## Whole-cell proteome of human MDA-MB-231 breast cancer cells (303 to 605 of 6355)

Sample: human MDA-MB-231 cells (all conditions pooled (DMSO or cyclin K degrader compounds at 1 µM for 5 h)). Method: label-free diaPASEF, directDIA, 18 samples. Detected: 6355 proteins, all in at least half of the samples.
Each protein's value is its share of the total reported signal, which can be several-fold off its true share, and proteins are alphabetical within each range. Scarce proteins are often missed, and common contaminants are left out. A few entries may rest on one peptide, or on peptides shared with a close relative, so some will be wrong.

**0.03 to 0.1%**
ATP-binding cassette sub-family E member 1 (ABCE1); Actin, cytoplasmic 1 (ACTB); Beta-actin-like protein 2 (ACTBL2); Alpha-centractin (ACTR1A); Actin-related protein 2 (ACTR2); Adenosylhomocysteinase (AHCY); Aminoacyl tRNA synthase complex-interacting multifunctional protein 1 (AIMP1); Aminoacyl tRNA synthase complex-interacting multifunctional protein 2 (AIMP2); Acidic leucine-rich nuclear phosphoprotein 32 family member E (ANP32E); Coatomer subunit delta (ARCN1); ADP-ribosylation factor 4 (ARF4); Actin-related protein 2/3 complex subunit 2 (ARPC2); Actin-related protein 2/3 complex subunit 3 (ARPC3); Atlastin-3 (ATL3); Sarcoplasmic/endoplasmic reticulum calcium ATPase 2 (ATP2A2); Calcium-transporting ATPase type 2C member 2 (ATP2C2); ATP synthase F(1) complex subunit beta, mitochondrial (ATP5F1B); Basigin (BSG); Complement component 1 Q subcomponent-binding protein, mitochondrial (C1QBP); Calcyclin-binding protein (CACYBP).
Cullin-associated NEDD8-dissociated protein 1 (CAND1); Calpain small subunit 1 (CAPNS1); Caprin-1 (CAPRIN1); F-actin-capping protein subunit alpha-2 (CAPZA2); F-actin-capping protein subunit beta (CAPZB); Calpastatin (CAST); Caveolin-1 (CAV1); Carbonyl reductase [NADPH] 1 (CBR1); Cyclin-H (CCNH); T-complex protein 1 subunit delta (CCT4); CD59 glycoprotein (CD59); HLA class II histocompatibility antigen gamma chain (CD74); Hsp90 co-chaperone Cdc37 (CDC37); Cell division control protein 42 homolog (CDC42); Cyclin-dependent kinase 1 (CDK1); Cold-inducible RNA-binding protein (CIRBP); Chloride intracellular channel protein 4 (CLIC4); Clathrin light chain A (CLTA); Coatomer subunit alpha (COPA); Coatomer subunit beta (COPB1).
Coatomer subunit beta' (COPB2); Coatomer subunit zeta-1 (COPZ1); Coactosin-like protein (COTL1); Copine-1 (CPNE1); Copine-8 (CPNE8); Citrate synthase, mitochondrial (CS); Cysteine and glycine-rich protein 1 (CSRP1); Src substrate cortactin (CTTN); Cytochrome c (CYCS); Aspartate--tRNA ligase, cytoplasmic (DARS1); DNA damage-binding protein 1 (DDB1); Nucleolar RNA helicase 2 (DDX21); Spliceosome RNA helicase DDX39B (DDX39B); ATP-dependent RNA helicase DDX3X (DDX3X); Protein DEK (DEK); ATP-dependent RNA helicase DHX15 (DHX15); DnaJ homolog subfamily A member 1 (DNAJA1); Dynamin-1-like protein (DNM1L); Deoxyuridine 5'-triphosphate nucleotidohydrolase, mitochondrial (DUT); Cytoplasmic dynein 1 heavy chain 1 (DYNC1H1).
Cytoplasmic dynein 1 intermediate chain 2 (DYNC1I2); EH domain-containing protein 1 (EHD1); EH domain-containing protein 2 (EHD2); EH domain-containing protein 3 (EHD3); Eukaryotic translation initiation factor 2 subunit 1 (EIF2S1); Eukaryotic translation initiation factor 2 subunit 2 (EIF2S2); Eukaryotic translation initiation factor 2 subunit 3 (EIF2S3); Eukaryotic translation initiation factor 3 subunit A (EIF3A); Eukaryotic translation initiation factor 3 subunit B (EIF3B); Eukaryotic translation initiation factor 3 subunit C (EIF3C); Eukaryotic translation initiation factor 3 subunit F (EIF3F); Eukaryotic translation initiation factor 3 subunit G (EIF3G); Eukaryotic translation initiation factor 3 subunit H (EIF3H); Eukaryotic translation initiation factor 3 subunit I (EIF3I); Eukaryotic translation initiation factor 3 subunit L (EIF3L); Eukaryotic translation initiation factor 4B (EIF4B); Eukaryotic translation initiation factor 5 (EIF5); ELAV-like protein 1 (ELAVL1); Beta-enolase (ENO3); Bifunctional glutamate/proline--tRNA ligase (EPRS1).
ERO1-like protein alpha (ERO1A); Extended synaptotagmin-1 (ESYT1); RNA-binding protein EWS (EWSR1); Exocyst complex component 1 (EXOC1); Fatty acid-binding protein 5 (FABP5); Fatty acid synthase (FASN); Flap endonuclease 1 (FEN1); Fumarate hydratase, mitochondrial (FH); Peptidyl-prolyl cis-trans isomerase FKBP1A (FKBP1A); Peptidyl-prolyl cis-trans isomerase FKBP4 (FKBP4); Protein furry homolog-like (FRYL); RNA-binding protein FUS (FUS); Ras GTPase-activating protein-binding protein 1 (G3BP1); Ras GTPase-activating protein-binding protein 2 (G3BP2); Glucose-6-phosphate 1-dehydrogenase (G6PD); Glycine--tRNA ligase (GARS1); Trifunctional purine biosynthetic protein adenosine-3 (GART); Rab GDP dissociation inhibitor alpha (GDI1); Glutaredoxin-3 (GLRX3); Glutamate dehydrogenase 1, mitochondrial (GLUD1).
Guanine nucleotide-binding protein G(I)/G(S)/G(T) subunit beta-2 (GNB2); Histone H2A.Z (H2AZ1/H2AZ2); Putative histone H2B type 2-C (H2BC20P/H2BC19P); Histone H4 (H4C1); Histidine--tRNA ligase, cytoplasmic (HARS1); Hepatoma-derived growth factor (HDGF); Adenosine 5'-monophosphoramidase HINT1 (HINT1); HLA class I histocompatibility antigen, B alpha chain (HLA-B); High mobility group protein B2 (HMGB2); Heterogeneous nuclear ribonucleoprotein A0 (HNRNPA0); Heterogeneous nuclear ribonucleoprotein A3 (HNRNPA3); Heterogeneous nuclear ribonucleoprotein H3 (HNRNPH3); Hippocalcin-like protein 1 (HPCAL1); Hypoxanthine-guanine phosphoribosyltransferase (HPRT1); Putative heat shock protein HSP 90-beta 4 (HSP90AB4P); Heat shock protein beta-1 (HSPB1); Importin-5 (IPO5); Importin-7 (IPO7); KH domain-containing, RNA-binding, signal transduction-associated protein 1 (KHDRBS1); Kinesin-1 heavy chain (KIF5B).
Importin subunit alpha-1 (KPNA2); Importin subunit beta-1 (KPNB1); Cytosol aminopeptidase (LAP3); LIM domain and actin-binding protein 1 (LIMA1); Lamin-B1 (LMNB1); Leucine-rich repeat-containing protein 59 (LRRC59); Leucine-rich repeat flightless-interacting protein 2 (LRRFIP2); Leukotriene A-4 hydrolase (LTA4H); Core histone macro-H2A.1 (MACROH2A1); Mesencephalic astrocyte-derived neurotrophic factor (MANF); Microtubule-associated protein 4 (MAP4); Myristoylated alanine-rich C-kinase substrate (MARCKS); Methionine--tRNA ligase, cytoplasmic (MARS1); Matrin-3 (MATR3); Matrix metalloproteinase-14 (MMP14); Metallothionein-1B (MT1B); C-1-tetrahydrofolate synthase, cytoplasmic (MTHFD1); Myosin regulatory light polypeptide 9 (MYL9); Unconventional myosin-Ic (MYO1C); N-acetylneuraminate-9-phosphate synthase (NANS).
Nucleosome assembly protein 1-like 4 (NAP1L4); NHL repeat-containing protein 2 (NHLRC2); Protein Niban 2 (NIBAN2); NPC intracellular cholesterol transporter 2 (NPC2); NSFL1 cofactor p47 (NSFL1C); 28S rRNA (cytosine-C(5))-methyltransferase (NSUN5); Nuclear migration protein nudC (NUDC); Obg-like ATPase 1 (OLA1); Platelet-activating factor acetylhydrolase IB subunit alpha2 (PAFAH1B2); Serine/threonine-protein kinase PAK 1 (PAK1); Serine/threonine-protein kinase PAK 2 (PAK2); Parkinson disease protein 7 (PARK7); Poly [ADP-ribose] polymerase 1 (PARP1); 28 kDa heat- and acid-stable phosphoprotein (PDAP1); Programmed cell death protein 5 (PDCD5); Programmed cell death 6-interacting protein (PDCD6IP); Protein disulfide-isomerase A4 (PDIA4); Protein disulfide-isomerase A6 (PDIA6); Prefoldin subunit 4 (PFDN4); ATP-dependent 6-phosphofructokinase, liver type (PFKL).
6-phosphogluconate dehydrogenase, decarboxylating (PGD); 6-phosphogluconolactonase (PGLS); Phosphoglucomutase-1 (PGM1); Proteolipid protein 2 (PLP2); Purine nucleoside phosphorylase (PNP); Serine/threonine-protein phosphatase PP1-alpha catalytic subunit (PPP1CA); Serine/threonine-protein phosphatase 2A catalytic subunit alpha isoform (PPP2CA); Serine/threonine-protein phosphatase 2A 65 kDa regulatory subunit A alpha isoform (PPP2R1A); Serine/threonine-protein phosphatase 4 regulatory subunit 2 (PPP4R2); DNA-dependent protein kinase catalytic subunit (PRKDC); Protein arginine N-methyltransferase 1 (PRMT1); Pre-mRNA-processing factor 19 (PRPF19); Proteasome subunit alpha type-1 (PSMA1); Proteasome subunit alpha type-4 (PSMA4); Proteasome subunit alpha type-5 (PSMA5); Proteasome subunit alpha type-6 (PSMA6); Proteasome subunit beta type-1 (PSMB1); Proteasome subunit beta type-3 (PSMB3); 26S proteasome regulatory subunit 7 (PSMC2); 26S proteasome regulatory subunit 6A (PSMC3).
26S proteasome regulatory subunit 10B (PSMC6); 26S proteasome non-ATPase regulatory subunit 11 (PSMD11); 26S proteasome non-ATPase regulatory subunit 12 (PSMD12); 26S proteasome non-ATPase regulatory subunit 3 (PSMD3); 26S proteasome non-ATPase regulatory subunit 4 (PSMD4); 26S proteasome non-ATPase regulatory subunit 6 (PSMD6); 26S proteasome non-ATPase regulatory subunit 7 (PSMD7); Proteasome activator complex subunit 3 (PSME3); Pituitary tumor-transforming gene 1 protein-interacting protein (PTTG1IP); Poly(U)-binding-splicing factor PUF60 (PUF60); Glycogen phosphorylase, brain form (PYGB); Glycogen phosphorylase, muscle form (PYGM); Ras-related protein Rab-11B (RAB11B); Ras-related protein Rab-1A (RAB1A); Ras-related protein Rab-5C (RAB5C); Ras-related C3 botulinum toxin substrate 1 (RAC1); UV excision repair protein RAD23 homolog B (RAD23B); Arginine--tRNA ligase, cytoplasmic (RARS1); RNA-binding protein 8A (RBM8A); Replication protein A 14 kDa subunit (RPA3).
Large ribosomal subunit protein uL16 (RPL10); Large ribosomal subunit protein uL1 (RPL10A); Large ribosomal subunit protein eL14 (RPL14); Large ribosomal subunit protein uL22 (RPL17); Large ribosomal subunit protein eL20 (RPL18A); Large ribosomal subunit protein eL21 (RPL21); Large ribosomal subunit protein eL24 (RPL24); Large ribosomal subunit protein uL24 (RPL26); Large ribosomal subunit protein eL27 (RPL27); Large ribosomal subunit protein eL28 (RPL28); Large ribosomal subunit protein eL29 (RPL29); Large ribosomal subunit protein eL31 (RPL31); Large ribosomal subunit protein eL32 (RPL32); Large ribosomal subunit protein eL42 (RPL36A/RPL36AL); Large ribosomal subunit protein eL43 (RPL37A); Large ribosomal subunit protein eL38 (RPL38); Large ribosomal subunit protein eL39 (RPL39/RPL39P5); Large ribosomal subunit protein uL2 (RPL8); Large ribosomal subunit protein P1 (RPLP1); Small ribosomal subunit protein uS17 (RPS11).
Small ribosomal subunit protein uS8 (RPS15A); Small ribosomal subunit protein uS10 (RPS20); Small ribosomal subunit protein eS24 (RPS24); Small ribosomal subunit protein eS26 (RPS26); Ribosomal protein eS27-like (RPS27L); Small ribosomal subunit protein uS14 (RPS29); Ribonucleoside-diphosphate reductase large subunit (RRM1); Reticulon-4 (RTN4); RuvB-like 1 (RUVBL1); RuvB-like 2 (RUVBL2); Protein S100-A13 (S100A13); Scaffold attachment factor B1 (SAFB); Small COPII coat GTPase SAR1A (SAR1A); Sec1 family domain-containing protein 1 (SCFD1); Protein SEC13 homolog (SEC13); Protein transport protein Sec23A (SEC23A); Protein transport protein Sec31A (SEC31A); Septin-11 (SEPTIN11); Septin-2 (SEPTIN2); Septin-7 (SEPTIN7).
Septin-9 (SEPTIN9); SERPINE1 mRNA-binding protein 1 (SERBP1); Serpin B6 (SERPINB6); Splicing factor 3B subunit 1 (SF3B1); Splicing factor 3B subunit 3 (SF3B3); Small glutamine-rich tetratricopeptide repeat-containing protein alpha (SGTA); SH3 domain-binding glutamic acid-rich-like protein 3 (SH3BGRL3); Serine hydroxymethyltransferase, mitochondrial (SHMT2); Monocarboxylate transporter 4 (SLC16A3); Solute carrier family 22 member 10 (SLC22A10); Solute carrier family 2, facilitated glucose transporter member 1 (SLC2A1); Amino acid transporter heavy chain SLC3A2 (SLC3A2); Sodium-dependent proline transporter (SLC6A7); Staphylococcal nuclease domain-containing protein 1 (SND1); U1 small nuclear ribonucleoprotein 70 kDa (SNRNP70); Small nuclear ribonucleoprotein-associated proteins B and B' (SNRPB); U1 small nuclear ribonucleoprotein C (SNRPC); Small nuclear ribonucleoprotein Sm D3 (SNRPD3); Small nuclear ribonucleoprotein E (SNRPE); Small nuclear ribonucleoprotein F (SNRPF).
Sorcin (SRI); Spermidine synthase (SRM); Signal recognition particle 14 kDa protein (SRP14); Signal recognition particle 9 kDa protein (SRP9); Serine/arginine repetitive matrix protein 2 (SRRM2); Serine/arginine-rich splicing factor 7 (SRSF7); Lupus La protein (SSB); Hsc70-interacting protein (ST13); Serine/threonine-protein kinase 26 (STK26); Serine-threonine kinase receptor-associated protein (STRAP); FACT complex subunit SPT16 (SUPT16H); Tubulin-specific chaperone A (TBCA); Tubulin-folding cofactor B (TBCB); Alpha-globin transcription factor CP2 (TFCP2); Protein TFG (TFG); Transferrin receptor protein 1 (TFRC); Tight junction protein 2 (TJP2); Talin-1 (TLN1); Lamina-associated polypeptide 2, isoforms beta/gamma (TMPO); Transportin-1 (TNPO1).
Nucleoprotein TPR (TPR); Translationally-controlled tumor protein (TPT1); Transformer-2 protein homolog beta (TRA2B); Transcription intermediary factor 1-beta (TRIM28); Transformation/transcription domain-associated protein (TRRAP); Tubulin alpha-4A chain (TUBA4A); Elongation factor Tu, mitochondrial (TUFM); Thioredoxin domain-containing protein 5 (TXNDC5); Ubiquitin-like modifier-activating enzyme 1 (UBA1); Ubiquitin-conjugating enzyme E2 C (UBE2C); SUMO-conjugating enzyme UBC9 (UBE2I); Ubiquitin-conjugating enzyme E2 L3 (UBE2L3); NEDD8-conjugating enzyme Ubc12 (UBE2M); Ubiquitin carboxyl-terminal hydrolase 17-like protein 3 (USP17L3/USP17L5/USP17L15/…); Prefoldin subunit 3 (VBP1); Non-selective voltage-gated ion channel VDAC1 (VDAC1); Non-selective voltage-gated ion channel VDAC2 (VDAC2); Non-selective voltage-gated ion channel VDAC3 (VDAC3); Tryptophan--tRNA ligase, cytoplasmic (WARS1); Xaa-Pro aminopeptidase 3 (XPNPEP3).
Tyrosine--tRNA ligase, cytoplasmic (YARS1); 14-3-3 protein eta (YWHAH); Zinc finger RNA-binding protein (ZFR).